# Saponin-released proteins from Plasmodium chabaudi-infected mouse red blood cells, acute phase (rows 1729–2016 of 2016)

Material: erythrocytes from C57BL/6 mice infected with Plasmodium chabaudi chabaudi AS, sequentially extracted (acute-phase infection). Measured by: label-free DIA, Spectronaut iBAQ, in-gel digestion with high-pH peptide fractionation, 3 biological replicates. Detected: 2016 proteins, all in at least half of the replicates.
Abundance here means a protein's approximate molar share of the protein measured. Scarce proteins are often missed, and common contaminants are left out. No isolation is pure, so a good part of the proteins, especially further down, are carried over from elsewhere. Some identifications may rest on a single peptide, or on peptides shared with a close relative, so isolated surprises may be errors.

| Rank | Gene | Protein name | Matched species | Amount (ppm) |
| --- | --- | --- | --- | --- |
| 1729 | PCHAS_0313700 | conserved Plasmodium protein, unknown function | Plasmodium chabaudi | 3.7 |
| 1730 | PCHAS_1016700 | transcription initiation TFIID-like, putative | Plasmodium chabaudi | 3.7 |
| 1731 | PCHAS_0729200 | protein SOC1, putative | Plasmodium chabaudi | 3.7 |
| 1732 | Kyat3 | Kynurenine--oxoglutarate transaminase 3 | Mus musculus | 3.7 |
| 1733 | Nudt13 | NAD(P)H pyrophosphatase NUDT13, mitochondrial | Mus musculus | 3.7 |
| 1734 | PCHAS_1223600 | conserved Plasmodium protein, unknown function | Plasmodium chabaudi | 3.7 |
| 1735 | PCHAS_1340700 | dihydroorotase, putative | Plasmodium chabaudi | 3.7 |
| 1736 | PCHAS_1101500 | vacuolar protein sorting-associated protein 11, putative | Plasmodium chabaudi | 3.6 |
| 1737 | Nono | Non-POU domain-containing octamer-binding protein | Mus musculus | 3.6 |
| 1738 | Bmp2k | BMP-2-inducible protein kinase | Mus musculus | 3.6 |
| 1739 | PCHAS_0417200 | nucleoporin NUP221, putative | Plasmodium chabaudi | 3.6 |
| 1740 | Psap | Prosaposin | Mus musculus | 3.6 |
| 1741 | Prkag1 | 5'-AMP-activated protein kinase subunit gamma-1 | Mus musculus | 3.6 |
| 1742 | PCHAS_0517400 | WD repeat-containing protein 70, putative | Plasmodium chabaudi | 3.6 |
| 1743 | PCHAS_1223200 | AP-3 complex subunit delta, putative | Plasmodium chabaudi | 3.5 |
| 1744 | PCHAS_1307800 | AP-3 complex subunit mu, putative | Plasmodium chabaudi | 3.5 |
| 1745 | PCHAS_1104500 | actin-like protein, putative | Plasmodium chabaudi | 3.5 |
| 1746 | PCHAS_0834300 | calcyclin-binding protein, putative | Plasmodium chabaudi | 3.5 |
| 1747 | Serpina10 | Protein Z-dependent protease inhibitor | Mus musculus | 3.5 |
| 1748 | Trim56 | E3 ubiquitin-protein ligase TRIM56 | Mus musculus | 3.5 |
| 1749 | Stat1 | Signal transducer and activator of transcription 1 | Mus musculus | 3.5 |
| 1750 | PCHAS_0500300 | fam-b protein | Plasmodium chabaudi | 3.5 |
| 1751 | PCHAS_0112700 | AP2 domain transcription factor, putative | Plasmodium chabaudi | 3.5 |
| 1752 | Plekhf2 | Pleckstrin homology domain-containing family F member 2 | Mus musculus | 3.4 |
| 1753 | Osbp | Oxysterol-binding protein 1 | Mus musculus | 3.4 |
| 1754 | Strap | Serine-threonine kinase receptor-associated protein | Mus musculus | 3.4 |
| 1755 | PCHAS_0821300 | chaperone, putative | Plasmodium chabaudi | 3.4 |
| 1756 | PCHAS_0624500 | conserved protein, unknown function | Plasmodium chabaudi | 3.4 |
| 1757 | Hnrnpl | Heterogeneous nuclear ribonucleoprotein L | Mus musculus | 3.4 |
| 1758 | PCHAS_1401800 | fam-a protein | Plasmodium chabaudi | 3.4 |
| 1759 | Psmb9 | Proteasome subunit beta type-9 | Mus musculus | 3.4 |
| 1760 | PCHAS_1025800 | conserved protein, unknown function | Plasmodium chabaudi | 3.3 |
| 1761 | Gsk3a | Glycogen synthase kinase-3 alpha | Mus musculus | 3.3 |
| 1762 | PCHAS_0730600 | conserved Plasmodium protein, unknown function | Plasmodium chabaudi | 3.3 |
| 1763 | PCHAS_1239500 | conserved Plasmodium protein, unknown function | Plasmodium chabaudi | 3.3 |
| 1764 | PCHAS_1328600 | splicing factor 3B subunit 2, putative | Plasmodium chabaudi | 3.3 |
| 1765 | PCHAS_0522200 | conserved Plasmodium protein, unknown function | Plasmodium chabaudi | 3.3 |
| 1766 | PCHAS_1119400 | DnaJ protein, putative | Plasmodium chabaudi | 3.2 |
| 1767 | PCHAS_1025100 | ATP-dependent RNA helicase DBP4, putative | Plasmodium chabaudi | 3.2 |
| 1768 | PCHAS_0308400 | patatin-like phospholipase 1, putative | Plasmodium chabaudi | 3.2 |
| 1769 | PCHAS_1362400 | conserved Plasmodium protein, unknown function | Plasmodium chabaudi | 3.2 |
| 1770 | PCHAS_0602400 | GPN-loop GTPase, putative | Plasmodium chabaudi | 3.2 |
| 1771 | PCHAS_0710400 | ER membrane protein complex subunit 8, putative | Plasmodium chabaudi | 3.2 |
| 1772 | PCHAS_1027700 | ribosomal RNA small subunit methyltransferase A1, putative | Plasmodium chabaudi | 3.2 |
| 1773 | PCHAS_1013200 | RNA methyltransferase, putative | Plasmodium chabaudi | 3.1 |
| 1774 | PCHAS_0112600 | syntaxin-binding protein, putative | Plasmodium chabaudi | 3.1 |
| 1775 | PCHAS_1317400 | E3 ubiquitin-protein ligase ZNF598, putative | Plasmodium chabaudi | 3.1 |
| 1776 | PCHAS_0810500 | conserved Plasmodium protein, unknown function | Plasmodium chabaudi | 3.1 |
| 1777 | PCHAS_0402000 | serine/threonine protein kinase, putative | Plasmodium chabaudi | 3.1 |
| 1778 | PCHAS_0408400 | N2227-like protein, putative | Plasmodium chabaudi | 3 |
| 1779 | PCHAS_1442600 | VAC14 domain-containing protein, putative | Plasmodium chabaudi | 3 |
| 1780 | PCHAS_0208200 | conserved protein, unknown function | Plasmodium chabaudi | 3 |
| 1781 | PCHAS_0822100 | U4/U6 snRNA-associated-splicing factor, putative | Plasmodium chabaudi | 3 |
| 1782 | Diaph1 | Protein diaphanous homolog 1 | Mus musculus | 2.9 |
| 1783 | PCHAS_1224200 | YEATS domain-containing protein, putative | Plasmodium chabaudi | 2.9 |
| 1784 | PCHAS_0112400 | AP-3 complex subunit beta, putative | Plasmodium chabaudi | 2.9 |
| 1785 | Wdr48 | WD repeat-containing protein 48 | Mus musculus | 2.9 |
| 1786 | PCHAS_0517500 | pre-mRNA-splicing factor CEF1, putative | Plasmodium chabaudi | 2.9 |
| 1787 | Rbbp4 | Histone-binding protein RBBP4 | Mus musculus | 2.9 |
| 1788 | PCHAS_0715500 | nucleoside transporter 2, putative | Plasmodium chabaudi | 2.8 |
| 1789 | Actr1a/Actr1b | Alpha-centractin | Mus musculus | 2.8 |
| 1790 | PCHAS_0928500 | structural maintenance of chromosomes protein 1, putative | Plasmodium chabaudi | 2.8 |
| 1791 | PCHAS_0311900 | arginyl-tRNA--protein transferase, putative | Plasmodium chabaudi | 2.8 |
| 1792 | PCHAS_1121500 | nuclear polyadenylated RNA-binding protein NAB2, putative | Plasmodium chabaudi | 2.8 |
| 1793 | Plekho2 | Pleckstrin homology domain-containing family O member 2 | Mus musculus | 2.8 |
| 1794 | Akap13 | A-kinase anchor protein 13 | Mus musculus | 2.8 |
| 1795 | PCHAS_0825400 | heptatricopeptide repeat-containing protein, putative | Plasmodium chabaudi | 2.8 |
| 1796 | PCHAS_0710900 | AP2 domain transcription factor, putative | Plasmodium chabaudi | 2.8 |
| 1797 | PCHAS_0911300 | cyclin-dependent-like kinase CLK3, putative | Plasmodium chabaudi | 2.8 |
| 1798 | Macf1 | Microtubule-actin cross-linking factor 1, isoforms 1/2/3/4 | Mus musculus | 2.8 |
| 1799 | PCHAS_1419700 | conserved Plasmodium protein, unknown function | Plasmodium chabaudi | 2.8 |
| 1800 | PCHAS_1360900 | CDT1-like protein, putative | Plasmodium chabaudi | 2.7 |
| 1801 | PCHAS_1400800 | haloacid dehalogenase-like hydrolase, putative | Plasmodium chabaudi | 2.7 |
| 1802 | PCHAS_1433600 | serpentine receptor, putative | Plasmodium chabaudi | 2.7 |
| 1803 | PCHAS_1209200 | PI31 domain-containing protein, putative | Plasmodium chabaudi | 2.7 |
| 1804 | PCHAS_1110700 | RNA pseudouridylate synthase, putative | Plasmodium chabaudi | 2.7 |
| 1805 | PCHAS_1124500 | conserved Plasmodium protein, unknown function | Plasmodium chabaudi | 2.7 |
| 1806 | Pdlim5 | PDZ and LIM domain protein 5 | Mus musculus | 2.7 |
| 1807 | PCHAS_1423900 | drug/metabolite transporter DMT1, putative | Plasmodium chabaudi | 2.7 |
| 1808 | PCHAS_0109800 | transcription elongation factor SPT5, putative | Plasmodium chabaudi | 2.7 |
| 1809 | PCHAS_0805100 | mediator of RNA polymerase II transcription subunit 10, putative | Plasmodium chabaudi | 2.7 |
| 1810 | PCHAS_1020900 | serine/threonine protein phosphatase 7, putative | Plasmodium chabaudi | 2.7 |
| 1811 | Arl2 | ADP-ribosylation factor-like protein 2 | Mus musculus | 2.6 |
| 1812 | PCHAS_0209600 | conserved protein, unknown function | Plasmodium chabaudi | 2.6 |
| 1813 | PCHAS_1024400 | conserved Plasmodium protein, unknown function | Plasmodium chabaudi | 2.6 |
| 1814 | PCHAS_0814100 | tRNA (adenine(58)-N(1))-methyltransferase non-catalytic subunit TRM6, putative | Plasmodium chabaudi | 2.6 |
| 1815 | PCHAS_1101400 | conserved protein, unknown function | Plasmodium chabaudi | 2.6 |
| 1816 | Exoc4 | Exocyst complex component 4 | Mus musculus | 2.6 |
| 1817 | Acly | ATP-citrate synthase | Mus musculus | 2.6 |
| 1818 | PCHAS_1109200 | conserved protein, unknown function | Plasmodium chabaudi | 2.6 |
| 1819 | PCHAS_1360500 | phosphoenolpyruvate carboxykinase, putative | Plasmodium chabaudi | 2.6 |
| 1820 | Eif2ak1 | Eukaryotic translation initiation factor 2-alpha kinase 1 | Mus musculus | 2.6 |
| 1821 | Ankfy1 | Rabankyrin-5 | Mus musculus | 2.5 |
| 1822 | Asap1 | Arf-GAP with SH3 domain, ANK repeat and PH domain-containing protein 1 | Mus musculus | 2.5 |
| 1823 | PCHAS_0923300 | tRNA (guanine-N(7)-)-methyltransferase, putative | Plasmodium chabaudi | 2.5 |
| 1824 | Acp5 | Tartrate-resistant acid phosphatase type 5 | Mus musculus | 2.5 |
| 1825 | PCHAS_1357000 | conserved protein, unknown function | Plasmodium chabaudi | 2.5 |
| 1826 | PCHAS_1318900 | ribosome biogenesis protein TSR1, putative | Plasmodium chabaudi | 2.4 |
| 1827 | PCHAS_0715700 | conserved Plasmodium protein, unknown function | Plasmodium chabaudi | 2.4 |
| 1828 | PCHAS_1026300 | NOT family protein, putative | Plasmodium chabaudi | 2.4 |
| 1829 | Metap1 | Methionine aminopeptidase 1 | Mus musculus | 2.4 |
| 1830 | PCHAS_1106100 | transcription factor 25, putative | Plasmodium chabaudi | 2.4 |
| 1831 | Hectd3 | E3 ubiquitin-protein ligase HECTD3 | Mus musculus | 2.4 |
| 1832 | PCHAS_0717800 | mediator of RNA polymerase II transcription subunit 7, putative | Plasmodium chabaudi | 2.4 |
| 1833 | PCHAS_0926100 | fam-d protein | Plasmodium chabaudi | 2.4 |
| 1834 | Gmds | GDP-mannose 4,6 dehydratase | Mus musculus | 2.3 |
| 1835 | Mapk1/Mapk3 | Mitogen-activated protein kinase 1 | Mus musculus | 2.3 |
| 1836 | PCHAS_0721200 | DNA helicase, putative | Plasmodium chabaudi | 2.3 |
| 1837 | Edem3 | ER degradation-enhancing alpha-mannosidase-like protein 3 | Mus musculus | 2.3 |
| 1838 | PCHAS_1334900 | conserved Plasmodium protein, unknown function | Plasmodium chabaudi | 2.3 |
| 1839 | PCHAS_0837300 | fam-a protein | Plasmodium chabaudi | 2.3 |
| 1840 | PCHAS_0517000 | S-adenosylmethionine decarboxylase/ornithine decarboxylase, putative | Plasmodium chabaudi | 2.3 |
| 1841 | Aak1 | AP2-associated protein kinase 1 | Mus musculus | 2.3 |
| 1842 | Phactr4 | Phosphatase and actin regulator 4 | Mus musculus | 2.3 |
| 1843 | Ecpas | Proteasome adapter and scaffold protein ECM29 | Mus musculus | 2.3 |
| 1844 | PCHAS_1242500 | methionine aminopeptidase 1a, putative | Plasmodium chabaudi | 2.2 |
| 1845 | PCHAS_1024600 | conserved Plasmodium protein, unknown function | Plasmodium chabaudi | 2.2 |
| 1846 | Was | Actin nucleation-promoting factor WAS | Mus musculus | 2.2 |
| 1847 | PCHAS_0828700 | RNA-binding protein, putative | Plasmodium chabaudi | 2.2 |
| 1848 | Ppp5c | Serine/threonine-protein phosphatase 5 | Mus musculus | 2.2 |
| 1849 | PCHAS_1361700 | TLD domain-containing protein, putative | Plasmodium chabaudi | 2.2 |
| 1850 | Man2c1 | Alpha-mannosidase 2C1 | Mus musculus | 2.2 |
| 1851 | Mug1 | Murinoglobulin-1 | Mus musculus | 2.2 |
| 1852 | Wdr26 | WD repeat-containing protein 26 | Mus musculus | 2.2 |
| 1853 | PCHAS_1411200 | tetratricopeptide repeat protein, putative | Plasmodium chabaudi | 2.1 |
| 1854 | PCHAS_0803500 | inositol-phosphate phosphatase, putative | Plasmodium chabaudi | 2.1 |
| 1855 | PCHAS_1008100 | replication protein A1, large subunit, putative | Plasmodium chabaudi | 2.1 |
| 1856 | PCHAS_1313800 | conserved Plasmodium protein, unknown function | Plasmodium chabaudi | 2.1 |
| 1857 | PCHAS_1463900 | conserved Plasmodium protein, unknown function | Plasmodium chabaudi | 2.1 |
| 1858 | Galc | Galactocerebrosidase | Mus musculus | 2.1 |
| 1859 | PCHAS_0811400 | helicase SKI2W, putative | Plasmodium chabaudi | 2.1 |
| 1860 | Get4 | Golgi to ER traffic protein 4 homolog | Mus musculus | 2.1 |
| 1861 | PCHAS_1321000 | RNA-binding protein, putative | Plasmodium chabaudi | 2.1 |
| 1862 | PCHAS_1220500 | Cg2 protein, putative | Plasmodium chabaudi | 2 |
| 1863 | PCHAS_1124400 | oxidoreductase, putative | Plasmodium chabaudi | 2 |
| 1864 | Map3k19 | Mitogen-activated protein kinase kinase kinase 19 | Mus musculus | 2 |
| 1865 | PCHAS_0516600 | conserved Plasmodium protein, unknown function | Plasmodium chabaudi | 2 |
| 1866 | PCHAS_0614000 | conserved Plasmodium protein, unknown function | Plasmodium chabaudi | 2 |
| 1867 | PCHAS_1433100 | conserved Plasmodium protein, unknown function | Plasmodium chabaudi | 2 |
| 1868 | Ap3s1 | AP-3 complex subunit sigma-1 | Mus musculus | 2 |
| 1869 | PCHAS_0410200 | phosphatidylinositol 3- and 4-kinase, putative | Plasmodium chabaudi | 2 |
| 1870 | Myo18a | Unconventional myosin-XVIIIa | Mus musculus | 1.9 |
| 1871 | PCHAS_1346500 | conserved Apicomplexan protein, unknown function | Plasmodium chabaudi | 1.9 |
| 1872 | Ap3m1 | AP-3 complex subunit mu-1 | Mus musculus | 1.9 |
| 1873 | PCHAS_1138200 | conserved Plasmodium protein, unknown function | Plasmodium chabaudi | 1.9 |
| 1874 | Prps2 | Ribose-phosphate pyrophosphokinase 2 | Mus musculus | 1.9 |
| 1875 | PCHAS_0521900 | AP2 domain transcription factor, putative | Plasmodium chabaudi | 1.9 |
| 1876 | PCHAS_0706300 | ATP-dependent (S)-NAD(P)H-hydrate dehydratase, putative | Plasmodium chabaudi | 1.9 |
| 1877 | Tbc1d17 | TBC1 domain family member 17 | Mus musculus | 1.9 |
| 1878 | PCHAS_1103300 | cation transporting P-ATPase, putative | Plasmodium chabaudi | 1.9 |
| 1879 | PCHAS_0200031 | PIR protein | Plasmodium chabaudi | 1.9 |
| 1880 | Cul4a | Cullin-4A | Mus musculus | 1.9 |
| 1881 | Iqsec1 | IQ motif and SEC7 domain-containing protein 1 | Mus musculus | 1.8 |
| 1882 | Iqgap1 | Ras GTPase-activating-like protein IQGAP1 | Mus musculus | 1.8 |
| 1883 | PCHAS_0200001 | fam-a protein | Plasmodium chabaudi | 1.8 |
| 1884 | PCHAS_0604300 | threonylcarbamoyl-AMP synthase, putative | Plasmodium chabaudi | 1.8 |
| 1885 | PCHAS_0606300 | high mobility group protein B3, putative | Plasmodium chabaudi | 1.8 |
| 1886 | PCHAS_0922500 | WD repeat-containing protein, putative | Plasmodium chabaudi | 1.8 |
| 1887 | Kiaa2013 | Uncharacterized protein KIAA2013 | Mus musculus | 1.8 |
| 1888 | PCHAS_1125400 | ankyrin-repeat protein, putative | Plasmodium chabaudi | 1.7 |
| 1889 | PCHAS_1220300 | cg1 protein, putative | Plasmodium chabaudi | 1.7 |
| 1890 | PCHAS_1452400 | N6-adenosine-methyltransferase, putative | Plasmodium chabaudi | 1.7 |
| 1891 | PCHAS_0206700 | novel putative transporter 1, putative | Plasmodium chabaudi | 1.7 |
| 1892 | PCHAS_0108200 | nucleoporin NUP637, putative | Plasmodium chabaudi | 1.7 |
| 1893 | PCHAS_1117700 | conserved protein, unknown function | Plasmodium chabaudi | 1.7 |
| 1894 | Vcpip1 | Deubiquitinating protein VCPIP1 | Mus musculus | 1.7 |
| 1895 | Wdr45 | WD repeat domain phosphoinositide-interacting protein 4 | Mus musculus | 1.7 |
| 1896 | Dis3l2 | DIS3-like exonuclease 2 | Mus musculus | 1.6 |
| 1897 | Pafah1b3 | Platelet-activating factor acetylhydrolase IB subunit alpha1 | Mus musculus | 1.6 |
| 1898 | PCHAS_1313600 | nucleoporin NUP313, putative | Plasmodium chabaudi | 1.6 |
| 1899 | PCHAS_1369900 | intron-binding protein aquarius, putative | Plasmodium chabaudi | 1.6 |
| 1900 | PCHAS_0105400 | protein KIC1, putative | Plasmodium chabaudi | 1.6 |
| 1901 | PCHAS_1231200 | conserved oligomeric Golgi complex subunit 4, putative | Plasmodium chabaudi | 1.6 |
| 1902 | PCHAS_1370000 | vacuolar fusion protein MON1, putative | Plasmodium chabaudi | 1.6 |
| 1903 | PCHAS_1231000 | zinc finger protein, putative | Plasmodium chabaudi | 1.6 |
| 1904 | PCHAS_0923500 | protein disulfide-isomerase, putative | Plasmodium chabaudi | 1.5 |
| 1905 | PCHAS_1028100 | Btz domain-containing protein, putative | Plasmodium chabaudi | 1.5 |
| 1906 | PCHAS_1369500 | U3 small nucleolar RNA-associated protein 15, putative | Plasmodium chabaudi | 1.5 |
| 1907 | PCHAS_0918400 | conserved Plasmodium protein, unknown function | Plasmodium chabaudi | 1.5 |
| 1908 | Naa25 | N-alpha-acetyltransferase 25, NatB auxiliary subunit | Mus musculus | 1.5 |
| 1909 | Carmil2 | Capping protein, Arp2/3 and myosin-I linker protein 2 | Mus musculus | 1.5 |
| 1910 | PCHAS_0913800 | tyrosine--tRNA ligase, putative | Plasmodium chabaudi | 1.5 |
| 1911 | Bzw2 | eIF5-mimic protein 1 | Mus musculus | 1.5 |
| 1912 | PCHAS_1333100 | conserved oligomeric Golgi complex subunit 6, putative | Plasmodium chabaudi | 1.4 |
| 1913 | PCHAS_0836300 | vacuolar protein sorting-associated protein 33, putative | Plasmodium chabaudi | 1.4 |
| 1914 | Dync1i2 | Cytoplasmic dynein 1 intermediate chain 2 | Mus musculus | 1.4 |
| 1915 | PCHAS_0618600 | conserved Plasmodium protein, unknown function | Plasmodium chabaudi | 1.4 |
| 1916 | PCHAS_1109100 | phosphatidylinositol 4-kinase, putative | Plasmodium chabaudi | 1.4 |
| 1917 | PCHAS_1418700 | structural maintenance of chromosomes protein 2, putative | Plasmodium chabaudi | 1.4 |
| 1918 | PCHAS_0312900 | RTR1 domain-containing protein, putative | Plasmodium chabaudi | 1.4 |
| 1919 | PCHAS_0406600 | ATP-dependent Clp protease proteolytic subunit, putative | Plasmodium chabaudi | 1.4 |
| 1920 | PCHAS_0702800 | protein farnesyltransferase subunit beta, putative | Plasmodium chabaudi | 1.4 |
| 1921 | Rock2 | Rho-associated protein kinase 2 | Mus musculus | 1.4 |
| 1922 | PCHAS_0818800 | conserved protein, unknown function | Plasmodium chabaudi | 1.4 |
| 1923 | PCHAS_0416500 | conserved Plasmodium protein, unknown function | Plasmodium chabaudi | 1.4 |
| 1924 | PCHAS_1002000 | ubiquitin specific protease, putative | Plasmodium chabaudi | 1.4 |
| 1925 | PCHAS_1003700 | protein transport protein Sec24B, putative | Plasmodium chabaudi | 1.3 |
| 1926 | PCHAS_1030700 | AAA family ATPase, putative | Plasmodium chabaudi | 1.3 |
| 1927 | PCHAS_1227800 | peptidyl-prolyl cis-trans isomerase, putative | Plasmodium chabaudi | 1.3 |
| 1928 | PCHAS_0805200 | E3 ubiquitin-protein ligase, putative | Plasmodium chabaudi | 1.3 |
| 1929 | PCHAS_0615400 | RNA-binding protein, putative | Plasmodium chabaudi | 1.3 |
| 1930 | PCHAS_0516000 | mRNA-decapping enzyme subunit 1, putative | Plasmodium chabaudi | 1.3 |
| 1931 | PCHAS_0103500 | conserved Plasmodium protein, unknown function | Plasmodium chabaudi | 1.3 |
| 1932 | PCHAS_1442900 | conserved protein, unknown function | Plasmodium chabaudi | 1.3 |
| 1933 | PCHAS_0729800 | RNA-binding protein NOB1, putative | Plasmodium chabaudi | 1.3 |
| 1934 | Micall2 | MICAL-like protein 2 | Mus musculus | 1.2 |
| 1935 | Wdr91 | WD repeat-containing protein 91 | Mus musculus | 1.2 |
| 1936 | PCHAS_0307400 | conserved Plasmodium protein, unknown function | Plasmodium chabaudi | 1.2 |
| 1937 | PCHAS_1006300 | protein CINCH, putative | Plasmodium chabaudi | 1.2 |
| 1938 | Klc1 | Kinesin light chain 1 | Mus musculus | 1.2 |
| 1939 | PCHAS_1116200 | AP-2 complex subunit alpha, putative | Plasmodium chabaudi | 1.2 |
| 1940 | PCHAS_0417400 | copper-transporting ATPase, putative | Plasmodium chabaudi | 1.2 |
| 1941 | Pfkp | ATP-dependent 6-phosphofructokinase, platelet type | Mus musculus | 1.2 |
| 1942 | PCHAS_1014300 | large subunit GTPase 1, putative | Plasmodium chabaudi | 1.1 |
| 1943 | PCHAS_0613900 | conserved Plasmodium protein, unknown function | Plasmodium chabaudi | 1.1 |
| 1944 | Ncl | Nucleolin | Mus musculus | 1.1 |
| 1945 | PCHAS_0311400 | conserved Plasmodium protein, unknown function | Plasmodium chabaudi | 1.1 |
| 1946 | Eppk1 | Epiplakin | Mus musculus | 1.1 |
| 1947 | PCHAS_0404600 | GRIP domain-containing protein, putative | Plasmodium chabaudi | 1.1 |
| 1948 | PCHAS_1114200 | pre-mRNA-splicing factor CWC2, putative | Plasmodium chabaudi | 1.1 |
| 1949 | PCHAS_0512200 | methyltransferase, putative | Plasmodium chabaudi | 1.1 |
| 1950 | Nup93 | Nuclear pore complex protein Nup93 | Mus musculus | 1.1 |
| 1951 | PCHAS_1138600 | conserved Plasmodium protein, unknown function | Plasmodium chabaudi | 1.1 |
| 1952 | PCHAS_0107200 | diphthine methyltransferase, putative | Plasmodium chabaudi | 1 |
| 1953 | PCHAS_0210300 | cation transporting ATPase, putative | Plasmodium chabaudi | 1 |
| 1954 | PCHAS_1104300 | MMS19-like protein, putative | Plasmodium chabaudi | 1 |
| 1955 | PCHAS_1134000 | conserved Plasmodium protein, unknown function | Plasmodium chabaudi | 0.99 |
| 1956 | Pelo | Protein pelota homolog | Mus musculus | 0.99 |
| 1957 | Fcsk | L-fucose kinase | Mus musculus | 0.97 |
| 1958 | Basp1 | Brain acid soluble protein 1 | Mus musculus | 0.96 |
| 1959 | PCHAS_0919200 | calcium-dependent protein kinase 7, putative | Plasmodium chabaudi | 0.96 |
| 1960 | PCHAS_0200900 | P-loop containing nucleoside triphosphate hydrolase, putative | Plasmodium chabaudi | 0.94 |
| 1961 | PCHAS_1350700 | conserved Plasmodium protein, unknown function | Plasmodium chabaudi | 0.94 |
| 1962 | Exoc5 | Exocyst complex component 5 | Mus musculus | 0.93 |
| 1963 | PCHAS_1437300 | pre-mRNA-processing factor 17, putative | Plasmodium chabaudi | 0.92 |
| 1964 | PCHAS_1109500 | peptidyl-prolyl cis-trans isomerase, putative | Plasmodium chabaudi | 0.9 |
| 1965 | PCHAS_0814900 | conserved Plasmodium protein, unknown function | Plasmodium chabaudi | 0.9 |
| 1966 | PCHAS_1104400 | trafficking protein particle complex subunit 8, putative | Plasmodium chabaudi | 0.88 |
| 1967 | PCHAS_1117400 | trafficking protein particle complex subunit 6A, putative | Plasmodium chabaudi | 0.87 |
| 1968 | PCHAS_0919000 | dynein heavy chain, putative | Plasmodium chabaudi | 0.85 |
| 1969 | PCHAS_0905200 | AP2 domain transcription factor, putative | Plasmodium chabaudi | 0.83 |
| 1970 | PCHAS_1203300 | E3 ubiquitin-protein ligase, putative | Plasmodium chabaudi | 0.82 |
| 1971 | Gja1 | Gap junction alpha-1 protein | Mus musculus | 0.8 |
| 1972 | PCHAS_0206100 | FtsJ-like methyltransferase, putative | Plasmodium chabaudi | 0.79 |
| 1973 | Focad | Focadhesin | Mus musculus | 0.78 |
| 1974 | PCHAS_1452200 | CCR4-NOT transcription complex subunit 4, putative | Plasmodium chabaudi | 0.78 |
| 1975 | PCHAS_1219500 | ABC transporter I family member 1, putative | Plasmodium chabaudi | 0.78 |
| 1976 | Inpp5d | Phosphatidylinositol 3,4,5-trisphosphate 5-phosphatase 1 | Mus musculus | 0.77 |
| 1977 | PCHAS_1101300 | chromatin assembly factor 1 subunit A, putative | Plasmodium chabaudi | 0.77 |
| 1978 | PCHAS_1021200 | nucleolar GTP-binding protein 2, putative | Plasmodium chabaudi | 0.75 |
| 1979 | Fkbp15 | FK506-binding protein 15 | Mus musculus | 0.75 |
| 1980 | PCHAS_1113500 | conserved Plasmodium protein, unknown function | Plasmodium chabaudi | 0.75 |
| 1981 | PCHAS_0609500 | telomere repeat-binding zinc finger protein, putative | Plasmodium chabaudi | 0.75 |
| 1982 | Ercc6l | DNA excision repair protein ERCC-6-like | Mus musculus | 0.74 |
| 1983 | PCHAS_0821000 | TLD domain-containing protein | Plasmodium chabaudi | 0.74 |
| 1984 | PCHAS_1018400 | conserved Plasmodium protein, unknown function | Plasmodium chabaudi | 0.73 |
| 1985 | Ap3b1 | AP-3 complex subunit beta-1 | Mus musculus | 0.73 |
| 1986 | PCHAS_0830750 | conserved Plasmodium protein, unknown function | Plasmodium chabaudi | 0.71 |
| 1987 | PCHAS_0815600 | met-10+ like protein, putative | Plasmodium chabaudi | 0.7 |
| 1988 | PCHAS_1302500 | fam-a protein | Plasmodium chabaudi | 0.69 |
| 1989 | Arhgap45 | Rho GTPase-activating protein 45 | Mus musculus | 0.69 |
| 1990 | PCHAS_0108100 | conserved Plasmodium protein, unknown function | Plasmodium chabaudi | 0.66 |
| 1991 | PCHAS_0711300 | protein KIC5, putative | Plasmodium chabaudi | 0.65 |
| 1992 | Trip12 | E3 ubiquitin-protein ligase TRIP12 | Mus musculus | 0.64 |
| 1993 | PCHAS_1407500 | U3 small nucleolar RNA-associated protein 6, putative | Plasmodium chabaudi | 0.64 |
| 1994 | Gak | Cyclin-G-associated kinase | Mus musculus | 0.63 |
| 1995 | Tnik | Traf2 and NCK-interacting protein kinase | Mus musculus | 0.62 |
| 1996 | PCHAS_1446000 | multidrug resistance-associated protein 2, putative | Plasmodium chabaudi | 0.61 |
| 1997 | PCHAS_0102100 | SAC3 domain-containing protein, putative | Plasmodium chabaudi | 0.6 |
| 1998 | PCHAS_1207000 | PHD finger protein PHD1, putative | Plasmodium chabaudi | 0.6 |
| 1999 | Dhx29 | ATP-dependent RNA helicase DHX29 | Mus musculus | 0.58 |
| 2000 | PCHAS_0521200 | GDP dissociation inhibitor, putative | Plasmodium chabaudi | 0.57 |
| 2001 | PCHAS_0900800 | iron-sulfur cluster assembly protein SufD, putative | Plasmodium chabaudi | 0.55 |
| 2002 | PCHAS_0514200 | pre-mRNA-splicing factor ATP-dependent RNA helicase PRP22, putative | Plasmodium chabaudi | 0.54 |
| 2003 | PCHAS_0809300 | translation initiation factor SUI1, putative | Plasmodium chabaudi | 0.53 |
| 2004 | PCHAS_1016100 | rRNA (adenosine-2'-O-)-methyltransferase, putative | Plasmodium chabaudi | 0.51 |
| 2005 | Asns | Asparagine synthetase [glutamine-hydrolyzing] | Mus musculus | 0.43 |
| 2006 | PCHAS_1325300 | alpha/beta hydrolase, putative | Plasmodium chabaudi | 0.39 |
| 2007 | PCHAS_1016000 | diphthamide biosynthesis protein 2, putative | Plasmodium chabaudi | 0.38 |
| 2008 | PCHAS_1307400 | stromal-processing peptidase, putative | Plasmodium chabaudi | 0.35 |
| 2009 | PCHAS_1110500 | MORN repeat protein, putative | Plasmodium chabaudi | 0.33 |
| 2010 | PCHAS_1450500 | asparagine/aspartate rich protein, putative | Plasmodium chabaudi | 0.32 |
| 2011 | PCHAS_1134800 | conserved Plasmodium protein, unknown function | Plasmodium chabaudi | 0.3 |
| 2012 | PCHAS_0514400 | conserved Plasmodium protein, unknown function | Plasmodium chabaudi | 0.28 |
| 2013 | PCHAS_0801900 | conserved Plasmodium protein, unknown function | Plasmodium chabaudi | 0.27 |
| 2014 | Srrt | Serrate RNA effector molecule homolog | Mus musculus | 0.24 |
| 2015 | PCHAS_1334200 | conserved Plasmodium protein, unknown function | Plasmodium chabaudi | 0.16 |
| 2016 | Huwe1 | E3 ubiquitin-protein ligase HUWE1 | Mus musculus | 0.11 |